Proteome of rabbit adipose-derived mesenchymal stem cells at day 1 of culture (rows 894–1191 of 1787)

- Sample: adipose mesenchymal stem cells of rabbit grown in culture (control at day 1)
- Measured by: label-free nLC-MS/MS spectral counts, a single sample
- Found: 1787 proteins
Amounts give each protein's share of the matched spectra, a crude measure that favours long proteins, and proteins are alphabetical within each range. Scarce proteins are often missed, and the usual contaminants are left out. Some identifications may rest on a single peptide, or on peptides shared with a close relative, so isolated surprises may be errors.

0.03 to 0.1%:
gene	protein id	name	matched species
EIF2B2	Q28690	Translation initiation factor eIF2B subunit beta	Oryctolagus cuniculus
EIF2B4	P41111	Translation initiation factor eIF2B subunit delta	Oryctolagus cuniculus
IMPDH1	P20839	Inosine-5'-monophosphate dehydrogenase 1	Homo sapiens
MPRIP	Q6WCQ1	Myosin phosphatase Rho-interacting protein	Homo sapiens

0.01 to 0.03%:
gene name	protein id	description	matched species
ABCC1	Q8HXQ5	Multidrug resistance-associated protein 1	Bos taurus
ABCC4	O15439	ATP-binding cassette sub-family C member 4	Homo sapiens
ABCF3	Q9NUQ8	ATP-binding cassette sub-family F member 3	Homo sapiens
ACADS	Q3ZBF6	Short-chain specific acyl-CoA dehydrogenase, mitochondrial	Bos taurus
ACIN1	Q9UKV3	Apoptotic chromatin condensation inducer in the nucleus	Homo sapiens
ACOX1	Q15067	Peroxisomal acyl-coenzyme A oxidase 1	Homo sapiens
ACSF2	Q17QJ1	Medium-chain acyl-CoA ligase ACSF2, mitochondrial	Bos taurus
ACSL1	P33121	Long-chain-fatty-acid--CoA ligase 1	Homo sapiens
ADAR	P55265	Double-stranded RNA-specific adenosine deaminase	Homo sapiens
ADK	P55263	Adenosine kinase	Homo sapiens
AGPS	O00116	Alkyldihydroxyacetonephosphate synthase, peroxisomal	Homo sapiens
AHSA1	O95433	Activator of 90 kDa heat shock protein ATPase homolog 1	Homo sapiens
AK4	Q0VCP1	Adenylate kinase 4, mitochondrial	Bos taurus
AKT1	P31749	RAC-alpha serine/threonine-protein kinase	Homo sapiens
ALDH7A1	P49419	Alpha-aminoadipic semialdehyde dehydrogenase	Homo sapiens
ANP32E	Q9BTT0	Acidic leucine-rich nuclear phosphoprotein 32 family member E	Homo sapiens
AP3D1	O14617	AP-3 complex subunit delta-1	Homo sapiens
ARFIP1	P53367	Arfaptin-1	Homo sapiens
ARHGDIA	P19803	Rho GDP-dissociation inhibitor 1	Bos taurus
ARL3	Q2TBW6	ADP-ribosylation factor-like protein 3	Bos taurus
ATAD3A	Q9NVI7	ATPase family AAA domain-containing protein 3A	Homo sapiens
ATP11C	Q8NB49	Phospholipid-transporting ATPase IG	Homo sapiens
ATP1B1	Q9TT37	Sodium/potassium-transporting ATPase subunit beta-1	Oryctolagus cuniculus
ATP5MG	Q28852	ATP synthase F(0) complex subunit g, mitochondrial	Bos taurus
ATP6V0D1	P61420	V-type proton ATPase subunit d 1	Bos taurus
ATP6V1E1	P11019	V-type proton ATPase subunit E 1	Bos taurus
ATP6V1H	O46563	V-type proton ATPase subunit H	Bos taurus
ATXN2L	Q8WWM7	Ataxin-2-like protein	Homo sapiens
BCAP31	P51572	B-cell receptor-associated protein 31	Homo sapiens
BIRC6	Q9NR09	Dual E2 ubiquitin-conjugating enzyme/E3 ubiquitin-protein ligase BIRC6	Homo sapiens
BMS1	Q14692	Ribosome biogenesis protein BMS1 homolog	Homo sapiens
BRIX1	Q3SZZ0	Ribosome biogenesis protein BRX1 homolog	Bos taurus
CARM1	Q86X55	Histone-arginine methyltransferase CARM1	Homo sapiens
CAVIN3	Q969G5	Caveolae-associated protein 3	Homo sapiens
CBX3	Q13185	Chromobox protein homolog 3	Homo sapiens
CBX5	P45973	Chromobox protein homolog 5	Homo sapiens
CD63	Q28709	CD63 antigen	Oryctolagus cuniculus
CELF1	Q92879	CUGBP Elav-like family member 1	Homo sapiens
CEMIP2	Q9UHN6	Cell surface hyaluronidase CEMIP2	Homo sapiens
CERS2	Q96G23	Ceramide synthase 2	Homo sapiens
CLUH	O75153	Clustered mitochondria protein homolog	Homo sapiens
CNOT9	A7MB47	CCR4-NOT transcription complex subunit 9	Bos taurus
COL15A1	P39059	Collagen alpha-1(XV) chain	Homo sapiens
COPG2	Q9UBF2	Coatomer subunit gamma-2	Bos taurus
COPS3	A6H7B5	COP9 signalosome complex subunit 3	Bos taurus
COPS7A	Q9UBW8	COP9 signalosome complex subunit 7a	Homo sapiens
COX4I1	Q9TTT8	Cytochrome c oxidase subunit 4 isoform 1, mitochondrial	Oryctolagus cuniculus
CPNE2	Q96FN4	Copine-2	Homo sapiens
CPSF7	Q8N684	Cleavage and polyadenylation specificity factor subunit 7	Homo sapiens
CSNK1A1	P48729	Casein kinase I isoform alpha	Homo sapiens
CSNK2A2	P20427	Casein kinase II subunit alpha'	Bos taurus
CTBP2	Q0VCQ1	C-terminal-binding protein 2	Bos taurus
CTSD	P07339	Cathepsin D	Homo sapiens
CUL2	Q13617	Cullin-2	Homo sapiens
CYC1	P08574	Cytochrome c1, heme protein, mitochondrial	Homo sapiens
CYP20A1	Q6UW02	Cytochrome P450 20A1	Homo sapiens
DAB2	P98082	Disabled homolog 2	Homo sapiens
DCN	Q28888	Decorin	Oryctolagus cuniculus
DCTN2	Q3ZCF0	Dynactin subunit 2	Bos taurus
DEK	P35659	Protein DEK	Homo sapiens
DGKA	A0JN54	Diacylglycerol kinase alpha	Bos taurus
DPY19L1	Q2PZI1	Protein C-mannosyl-transferase DPY19L1	Homo sapiens
DPYSL3	Q14195	Dihydropyrimidinase-related protein 3	Homo sapiens
EDC3	Q96F86	Enhancer of mRNA-decapping protein 3	Homo sapiens
EIF1AX/EIF1AY	P47813	Eukaryotic translation initiation factor 1A, X-chromosomal	Homo sapiens
EIF2B5	P47823	Translation initiation factor eIF2B subunit epsilon	Oryctolagus cuniculus
EIF4A2	Q3SZ65	Eukaryotic initiation factor 4A-II	Bos taurus
EIF4H	Q1JPH6	Eukaryotic translation initiation factor 4H	Bos taurus
ELOB	Q15370	Elongin-B	Homo sapiens
ELP1	Q8WND5	Elongator complex protein 1	Oryctolagus cuniculus
EMC3	Q9P0I2	ER membrane protein complex subunit 3	Homo sapiens
EMC7	A5PJA8	Endoplasmic reticulum membrane protein complex subunit 7	Bos taurus
ENAH	Q8N8S7	Protein enabled homolog	Homo sapiens
ERC1	Q8IUD2	ELKS/Rab6-interacting/CAST family member 1	Homo sapiens
ERH	Q3SZC0	Enhancer of rudimentary homolog	Bos taurus
ETFB	Q2TBV3	Electron transfer flavoprotein subunit beta	Bos taurus
FADS1	O60427	Acyl-CoA (8-3)-desaturase	Homo sapiens
FADS2	O95864	Acyl-CoA 6-desaturase	Homo sapiens
FAF2	Q96CS3	FAS-associated factor 2	Homo sapiens
FAM98A	Q8NCA5	Protein FAM98A	Homo sapiens
FARSA	Q9Y285	Phenylalanine--tRNA ligase alpha subunit	Homo sapiens
FBN1	P35555	Fibrillin-1	Homo sapiens
FKBP15	Q5T1M5	FK506-binding protein 15	Homo sapiens
FLNB	Q9MZD2	Filamin-B	Oryctolagus cuniculus
FN1	P02751	Fibronectin	Homo sapiens
FNTA	P29702	Protein farnesyltransferase/geranylgeranyltransferase type-1 subunit alpha	Bos taurus
FTL	P09451	Ferritin light chain	Oryctolagus cuniculus
FUBP1	Q96AE4	Far upstream element-binding protein 1	Homo sapiens
GALE	Q14376	UDP-glucose 4-epimerase	Homo sapiens
GAR1	Q9NY12	H/ACA ribonucleoprotein complex subunit 1	Homo sapiens
GCLM	Q2T9Y6	Glutamate--cysteine ligase regulatory subunit	Bos taurus
GDI2	P50395	Rab GDP dissociation inhibitor beta	Homo sapiens
GET3	A5PJI5	ATPase GET3	Bos taurus
GMPPB	Q9Y5P6	Mannose-1-phosphate guanylyltransferase catalytic subunit beta	Homo sapiens
GOLIM4	O00461	Golgi integral membrane protein 4	Homo sapiens
GOPC	Q9HD26	Golgi-associated PDZ and coiled-coil motif-containing protein	Homo sapiens
GSTM3	P21266	Glutathione S-transferase Mu 3	Homo sapiens
GTPBP1	O00178	GTP-binding protein 1	Bos taurus
H1-10	Q92522	Histone H1.10	Homo sapiens
HABP2	Q5E9Z2	Factor VII-activating protease	Bos taurus
HMGB2	P40673	High mobility group protein B2	Bos taurus
HMOX2	P43242	Heme oxygenase 2	Oryctolagus cuniculus
HNRNPUL1	Q9BUJ2	Heterogeneous nuclear ribonucleoprotein U-like protein 1	Homo sapiens
HOOK3	Q86VS8	Protein Hook homolog 3	Homo sapiens
HSD17B4	P51659	Peroxisomal multifunctional enzyme type 2	Homo sapiens
HSPD1	P31081	60 kDa heat shock protein, mitochondrial	Bos taurus
IDH2	P48735	Isocitrate dehydrogenase [NADP], mitochondrial	Homo sapiens
IGFBP5	P24593	Insulin-like growth factor-binding protein 5	Bos taurus
INF2	Q27J81	Inverted formin-2	Homo sapiens
IPO4	Q8TEX9	Importin-4	Homo sapiens
ITGB5	P18084	Integrin beta-5	Homo sapiens
KDM1A	O60341	Lysine-specific histone demethylase 1A	Homo sapiens
KTN1	Q86UP2	Kinectin	Homo sapiens
LCLAT1	Q6UWP7	Lysocardiolipin acyltransferase 1	Homo sapiens
LRRC59	Q5E9X4	Leucine-rich repeat-containing protein 59	Bos taurus
LSM14A	Q3MHF8	Protein LSM14 homolog A	Bos taurus
M6PR	P11456	Cation-dependent mannose-6-phosphate receptor	Bos taurus
MAGT1	Q9H0U3	Dolichyl-diphosphooligosaccharide--protein glycosyltransferase subunit MAGT1	Homo sapiens
MAP1B	P46821	Microtubule-associated protein 1B	Homo sapiens
MAP4K5	Q9Y4K4	Mitogen-activated protein kinase kinase kinase kinase 5	Homo sapiens
MARK3	P27448	MAP/microtubule affinity-regulating kinase 3	Homo sapiens
MAT2A	P31153	S-adenosylmethionine synthase isoform type-2	Homo sapiens
MESD	Q3T0U1	LRP chaperone MESD	Bos taurus
METAP1	P53582	Methionine aminopeptidase 1	Homo sapiens
MICAL1	F1MH07	[F-actin]-monooxygenase MICAL1	Bos taurus
MMP14	P50281	Matrix metalloproteinase-14	Homo sapiens
MOGS	Q13724	Mannosyl-oligosaccharide glucosidase	Homo sapiens
MPC2	O95563	Mitochondrial pyruvate carrier 2	Homo sapiens
MSR1	Q05585	Macrophage scavenger receptor types I and II	Oryctolagus cuniculus
MT-CO2	P98049	Cytochrome c oxidase subunit 2	Oryctolagus cuniculus
MTA2	O94776	Metastasis-associated protein MTA2	Homo sapiens
MTCH1	Q9NZJ7	Mitochondrial carrier homolog 1	Homo sapiens
MTCH2	Q9N285	Mitochondrial carrier homolog 2	Bos taurus
MYBBP1A	Q9BQG0	Myb-binding protein 1A	Homo sapiens
MYH10	Q27991	Myosin-10	Bos taurus
MYO18A	Q92614	Unconventional myosin-XVIIIa	Homo sapiens
MYO1C	Q27966	Unconventional myosin-Ic	Bos taurus
MYO9B	Q13459	Unconventional myosin-IXb	Homo sapiens
NACA	E9PAV3	Nascent polypeptide-associated complex subunit alpha, muscle-specific form	Bos taurus
NADK2	Q4G0N4	NAD kinase 2, mitochondrial	Homo sapiens
NAGK	Q3SZM9	N-acetyl-D-glucosamine kinase	Bos taurus
NAPG	P81127	Gamma-soluble NSF attachment protein	Bos taurus
NCLN	Q969V3	BOS complex subunit NCLN	Homo sapiens
NDUFA8	P51970	NADH dehydrogenase [ubiquinone] 1 alpha subcomplex subunit 8	Homo sapiens
NDUFB10	Q02373	NADH dehydrogenase [ubiquinone] 1 beta subcomplex subunit 10	Bos taurus
NFS1	Q9Y697	Cysteine desulfurase	Homo sapiens
NOP2	P46087	28S rRNA (cytosine(4447)-C(5))-methyltransferase	Homo sapiens
NPEPPS	P55786	Puromycin-sensitive aminopeptidase	Homo sapiens
NPLOC4	Q8TAT6	Nuclear protein localization protein 4 homolog	Homo sapiens
NPR3	P17342	Atrial natriuretic peptide receptor 3	Homo sapiens
NPTN	Q9Y639	Neuroplastin	Homo sapiens
NR3C1	P59667	Glucocorticoid receptor	Oryctolagus cuniculus
NRBP1	Q9UHY1	Nuclear receptor-binding protein	Homo sapiens
NSFL1C	Q9UNZ2	NSFL1 cofactor p47	Homo sapiens
NT5E	P21589	5'-nucleotidase	Homo sapiens
NUDT21	O43809	Cleavage and polyadenylation specificity factor subunit 5	Bos taurus
NUP133	Q8WUM0	Nuclear pore complex protein Nup133	Homo sapiens
NUP98	P52948	Nuclear pore complex protein Nup98-Nup96	Homo sapiens
Ociad1	Q5E948	OCIA domain-containing protein 1	Bos taurus
OSBPL11	Q9BXB4	Oxysterol-binding protein-related protein 11	Homo sapiens
OSBPL9	Q96SU4	Oxysterol-binding protein-related protein 9	Homo sapiens
OSTC	Q2KID7	Oligosaccharyltransferase complex subunit OSTC	Bos taurus
PAFAH1B2P68402	P68401	Platelet-activating factor acetylhydrolase IB subunit alpha2	Bos taurus
PALS2	Q9NZW5	Protein PALS2	Homo sapiens
PARK7	Q5E946	Parkinson disease protein 7 homolog	Bos taurus
PARP1	P09874	Poly [ADP-ribose] polymerase 1	Homo sapiens
PCYOX1	Q9UHG3	Prenylcysteine oxidase 1	Homo sapiens
PDIA3	P38657	Protein disulfide-isomerase A3	Bos taurus
PDIA6	Q15084	Protein disulfide-isomerase A6	Homo sapiens
PDK1	Q15118	[Pyruvate dehydrogenase (acetyl-transferring)] kinase isozyme 1, mitochondrial	Homo sapiens
PELO	Q58DV0	Protein pelota homolog	Bos taurus
PFN1	P02584	Profilin-1	Bos taurus
PFN1	P07737	Profilin-1	Homo sapiens
PGAM5	Q96HS1	Serine/threonine-protein phosphatase PGAM5, mitochondrial	Homo sapiens
PICALM	Q13492	Phosphatidylinositol-binding clathrin assembly protein	Homo sapiens
PITRM1	Q5JRX3	Presequence protease, mitochondrial	Homo sapiens
PLAA	Q9Y263	Phospholipase A-2-activating protein	Homo sapiens
POFUT1	Q9H488	GDP-fucose protein O-fucosyltransferase 1	Homo sapiens
POGLUT2	Q6UW63	Protein O-glucosyltransferase 2	Homo sapiens
PPID	P26882	Peptidyl-prolyl cis-trans isomerase D	Bos taurus
PPP1R7	Q3T0W4	Protein phosphatase 1 regulatory subunit 7	Bos taurus
PPP2R2A	P63150	Serine/threonine-protein phosphatase 2A 55 kDa regulatory subunit B alpha isoform	Oryctolagus cuniculus
PPP6C	O00743	Serine/threonine-protein phosphatase 6 catalytic subunit	Homo sapiens
PRDX4	Q13162	Peroxiredoxin-4	Homo sapiens
PRKAA1	Q13131	5'-AMP-activated protein kinase catalytic subunit alpha-1	Homo sapiens
PRMT5	A7YW45	Protein arginine N-methyltransferase 5	Bos taurus
PRPF40A	O75400	Pre-mRNA-processing factor 40 homolog A	Homo sapiens
PTBP3	O95758	Polypyrimidine tract-binding protein 3	Homo sapiens
PTRH2	Q9Y3E5	Peptidyl-tRNA hydrolase 2, mitochondrial	Homo sapiens
PUF60	Q2HJG2	Poly(U)-binding-splicing factor PUF60	Bos taurus
PUM3	Q15397	Pumilio homolog 3	Homo sapiens
PYCR2	Q17QJ7	Pyrroline-5-carboxylate reductase 2	Bos taurus
PYGM	P00489	Glycogen phosphorylase, muscle form	Oryctolagus cuniculus
QARS1	P47897	Glutamine--tRNA ligase	Homo sapiens
RAB11B	Q3MHP2	Ras-related protein Rab-11B	Bos taurus
RAB1B	Q2HJH2	Ras-related protein Rab-1B	Bos taurus
RAB35	Q15286	Ras-related protein Rab-35	Homo sapiens
RAB3GAP1	Q15042	Rab3 GTPase-activating protein catalytic subunit	Homo sapiens
RAB5B	P61020	Ras-related protein Rab-5B	Homo sapiens
RAE1	P78406	mRNA export factor RAE1	Homo sapiens
RAI14	Q9P0K7	Ankycorbin	Homo sapiens
RBBP4	Q09028	Histone-binding protein RBBP4	Bos taurus
RBPJ	Q3SZ41	Recombining binding protein suppressor of hairless	Bos taurus
RELA	Q04206	Transcription factor p65	Homo sapiens
RHEB	Q15382	GTP-binding protein Rheb	Bos taurus
RHOT1	Q8IXI2	Mitochondrial Rho GTPase 1	Homo sapiens
RO60	P10155	RNA-binding protein RO60	Homo sapiens
ROCK2	O75116	Rho-associated protein kinase 2	Homo sapiens
RPL22	P35268	Large ribosomal subunit protein eL22	Homo sapiens
RPL27A	P46776	Large ribosomal subunit protein uL15	Bos taurus
RPL31	P62899	Large ribosomal subunit protein eL31	Bos taurus
RPL34	P49207	Large ribosomal subunit protein eL34	Homo sapiens
RPL35	P42766	Large ribosomal subunit protein uL29	Homo sapiens
RPS25	P62851	Small ribosomal subunit protein eS25	Bos taurus
RRAS	P10301	Ras-related protein R-Ras	Homo sapiens
RRP12	Q5JTH9	RRP12-like protein	Homo sapiens
RTN3	O95197	Reticulon-3	Homo sapiens
S100A9	P50117	Protein S100-A9	Oryctolagus cuniculus
SACS	Q9NZJ4	Sacsin	Homo sapiens
SCP2	O62742	Sterol carrier protein 2	Oryctolagus cuniculus
SDF2	Q99470	Stromal cell-derived factor 2	Bos taurus
SEC13	Q3ZCC9	Protein SEC13 homolog	Bos taurus
SEC62	Q99442	Translocation protein SEC62	Homo sapiens
SEPTIN8	Q0VCP4	Septin-8	Bos taurus
SIN3A	Q96ST3	Paired amphipathic helix protein Sin3a	Homo sapiens
SKIC8	Q9GZS3	Superkiller complex protein 8	Homo sapiens
SLC25A10	Q9UBX3	Mitochondrial dicarboxylate carrier	Homo sapiens
SLC2A1	P11166	Solute carrier family 2, facilitated glucose transporter member 1	Oryctolagus cuniculus
SLC2A3	Q9XSC2	Solute carrier family 2, facilitated glucose transporter member 3	Oryctolagus cuniculus
SLC7A5	Q7YQK4	Large neutral amino acids transporter small subunit 1	Oryctolagus cuniculus
SMAD3	P84022	Mothers against decapentaplegic homolog 3	Homo sapiens
SMS	P52788	Spermine synthase	Homo sapiens
SMU1	Q2TAY7	WD40 repeat-containing protein SMU1	Bos taurus
SNRNP40	Q96DI7	U5 small nuclear ribonucleoprotein 40 kDa protein	Homo sapiens
SNRPA1	P09661	U2 small nuclear ribonucleoprotein A'	Homo sapiens
SNRPD1	Q3ZC10	Small nuclear ribonucleoprotein Sm D1	Bos taurus
SNRPD2	Q3SZF8	Small nuclear ribonucleoprotein Sm D2	Bos taurus
SNRPD3	P62318	Small nuclear ribonucleoprotein Sm D3	Homo sapiens
SNRPF	Q3T0Z8	Small nuclear ribonucleoprotein F	Bos taurus
SNRPN/SNRPB	Q17QN3	Small nuclear ribonucleoprotein-associated protein N	Bos taurus
SNU13	Q3B8S0	NHP2-like protein 1	Bos taurus
SON	P18583	Protein SON	Homo sapiens
SPCS3	Q3SZU5	Signal peptidase complex subunit 3	Bos taurus
SPTLC1	Q3MHG1	Serine palmitoyltransferase 1	Bos taurus
SRSF10	O75494	Serine/arginine-rich splicing factor 10	Homo sapiens
SSBP1	Q95KK4	Single-stranded DNA-binding protein, mitochondrial	Oryctolagus cuniculus
SSR4	Q2TBX5	Translocon-associated protein subunit delta	Bos taurus
STAT1	P42224	Signal transducer and activator of transcription 1-alpha/beta	Homo sapiens
STK38	Q15208	Serine/threonine-protein kinase 38	Homo sapiens
STRN3	Q13033	Striatin-3	Bos taurus
STX5	Q13190	Syntaxin-5	Bos taurus
SUB1	P53999	Activated RNA polymerase II transcriptional coactivator p15	Homo sapiens
TAX1BP3	O14907	Tax1-binding protein 3	Homo sapiens
TBCD	Q9BTW9	Tubulin-specific chaperone D	Homo sapiens
TFRC	P02786	Transferrin receptor protein 1	Homo sapiens
TIMM44	O43615	Mitochondrial import inner membrane translocase subunit TIM44	Homo sapiens
TIMM50	Q3SZB3	Mitochondrial import inner membrane translocase subunit TIM50	Bos taurus
TJP1	Q07157	Tight junction protein 1	Homo sapiens
TKT	P29401	Transketolase	Homo sapiens
TM9SF2	Q99805	Transmembrane 9 superfamily member 2	Homo sapiens
TMCO1	Q3T0N3	Calcium load-activated calcium channel	Bos taurus
TMED5	Q2KJ84	Transmembrane emp24 domain-containing protein 5	Bos taurus
TMX3	Q96JJ7	Protein disulfide-isomerase TMX3	Homo sapiens
TPM1	P58772	Tropomyosin alpha-1 chain	Oryctolagus cuniculus
TPM4	P67936	Tropomyosin alpha-4 chain	Homo sapiens
TRAM1	Q9GKZ4	Translocating chain-associated membrane protein 1	Bos taurus
TSG101	Q99816	Tumor susceptibility gene 101 protein	Homo sapiens
TUBB2A	Q13885	Tubulin beta-2A chain	Homo sapiens
TUBG2/TUBG1	Q32KM1	Tubulin gamma-2 chain	Bos taurus
TWF1	Q12792	Twinfilin-1	Homo sapiens
TXN	P08628	Thioredoxin	Oryctolagus cuniculus
U2AF1	A1A4K8	Splicing factor U2AF 35 kDa subunit	Bos taurus
UAP1	Q16222	UDP-N-acetylhexosamine pyrophosphorylase	Homo sapiens
UBA5	A7MAZ3	Ubiquitin-like modifier-activating enzyme 5	Bos taurus
UBE2M	A3KN22	NEDD8-conjugating enzyme Ubc12	Bos taurus
UBE2N	Q0P5K3	Ubiquitin-conjugating enzyme E2 N	Bos taurus
UBE3A	Q05086	Ubiquitin-protein ligase E3A	Homo sapiens
UBE3C	Q15386	Ubiquitin-protein ligase E3C	Homo sapiens
UBQLN1	Q9UMX0	Ubiquilin-1	Homo sapiens
UBTF	P17480	Nucleolar transcription factor 1	Homo sapiens
Ugt1a4	Q28612	UDP-glucuronosyltransferase 1A4	Oryctolagus cuniculus
VAT1	Q99536	Synaptic vesicle membrane protein VAT-1 homolog	Homo sapiens
VAT1L	Q9HCJ6	Synaptic vesicle membrane protein VAT-1 homolog-like	Homo sapiens
VIM	P48616	Vimentin	Bos taurus
VPS36	Q86VN1	Vacuolar protein-sorting-associated protein 36	Homo sapiens
WDFY1	Q2KIY3	WD repeat and FYVE domain-containing protein 1	Bos taurus
WDR12	Q0VC24	Ribosome biogenesis protein WDR12	Bos taurus
WDR36	Q8NI36	WD repeat-containing protein 36	Homo sapiens
XPO4	Q9C0E2	Exportin-4	Homo sapiens
YARS1	P54577	Tyrosine--tRNA ligase, cytoplasmic	Homo sapiens
YME1L1	Q96TA2	ATP-dependent zinc metalloprotease YME1L1	Homo sapiens
YTHDC1	Q96MU7	YTH domain-containing protein 1	Homo sapiens
YWHAG	P61981	14-3-3 protein gamma	Bos taurus
ZMPSTE24	O75844	CAAX prenyl protease 1 homolog	Homo sapiens